# tolQ – Tol-Pal system protein TolQ, Escherichia coli

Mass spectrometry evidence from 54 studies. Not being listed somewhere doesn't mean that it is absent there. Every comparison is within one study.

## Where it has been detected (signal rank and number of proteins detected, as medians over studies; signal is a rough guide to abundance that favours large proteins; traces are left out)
- cultured cells (Escherichia coli with Escherichia virus T7) — #700 of 2700 (1 study)
- cultured cells — #840 of 1900 (43 studies, middle half 630 to 1000)
- biofilm — #980 of 2400 (1 study)
- cultured cells (Escherichia coli with Escherichia phage hildybeyeler) — #1000 of 2400 (1 study)
- cultured cells (Escherichia coli with Piromyces finnis) — #880 of 1600 (1 study)

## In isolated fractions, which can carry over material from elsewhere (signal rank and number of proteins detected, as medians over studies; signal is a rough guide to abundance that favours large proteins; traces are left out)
- cultured cells, protein aggregates — #69 of 2400 (1 study)
- cultured cells, membrane vesicles, gradient fraction 5 — #250 of 2000 (1 study)
- cultured cells, membrane vesicles, gradient fraction 6 — #260 of 2000 (1 study)
- cultured cells, membranes — #260 of 1600 (2 studies, 230 to 280)
- cultured cells, 50S ribosomal particles — #190 of 860 (1 study)
- cultured cells, 40S particles — #210 of 1000 (1 study)
- cultured cells, membrane vesicles, gradient fraction 4 — #320 of 2000 (1 study)
- cultured cells, membrane vesicles, gradient fraction 7 — #350 of 2000 (1 study)
- cultured cells, insoluble fraction — #350 of 1900 (1 study)
- cultured cells, membrane vesicles, gradient fraction 3 — #360 of 1600 (1 study)
- cultured cells, 30S ribosomal particles — #300 of 1000 (1 study)
- cultured cells, 20S particles — #340 of 1100 (1 study)
- cultured cells, membrane vesicles, gradient fraction 8 — #500 of 2000 (1 study)

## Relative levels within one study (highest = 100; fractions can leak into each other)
- fractions of cultured cells: membrane vesicles, gradient fraction 5 100, membrane vesicles, gradient fraction 6 89, membranes 87, membrane vesicles, gradient fraction 4 85, down to membrane vesicles, gradient fraction 2 42
- fractions of cultured cells: Tris/SDS-soluble fraction 100, Tris/Triton X-100-soluble fraction 74

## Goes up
- Escherichia coli W3110 Δrha cells carrying a rhamnose-inducible expression vector, grown in LB; periplasmic hGH production (DsbA signal peptide) vs empty vector: quantified only in DsbA-hGH (n=3)
- Escherichia coli W3110 Δrha cells carrying a rhamnose-inducible expression vector, grown in LB; periplasmic hGH production (OmpA signal peptide) vs empty vector: quantified only in OmpA-hGH (n=3)
- Escherichia coli K-12 MG1655 cells grown in Gutnick minimal medium and nitrogen-starved for 24 h; hfq deletion vs wild type: 1.5x (n=3)
- Escherichia coli ATCC 25922 grown to early stationary phase in Mueller-Hinton broth; nitroxoline-resistant mutant M10 vs wild type: 2x (n=4)
- cultured Escherichia coli K-12 MG1655 cells grown in LB broth; lyophilized vs flash-frozen cell pellets before bead-beating: 3.2x (n=5)

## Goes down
- Escherichia coli K-12 DH5α cells grown in M9LB medium; early stationary phase vs exponential phase: 1.4x (n=3)
- Escherichia coli K-12 MG1655 cultures; 5x rnpA49 amplification vs rnpA49 parent, both at 40 C: 1.4x (n=2)
- engineered formatotrophic Escherichia coli K4 strains carrying the mevalonate pathway plasmid; evolved K4Me1 vs K4e parental strain, during mevalonate production: 2.4x (n=4)

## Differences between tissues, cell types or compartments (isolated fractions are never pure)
- Escherichia coli K-12 MG1655 cells grown in LB to early stationary phase; Tris/Triton X-100-soluble fraction vs Tris-soluble fraction: quantified only in Triton-soluble (n=3)
- Escherichia coli K-12 MG1655 cells grown in LB to early stationary phase; Tris/SDS-soluble fraction vs Tris-soluble fraction: quantified only in SDS-soluble (n=3)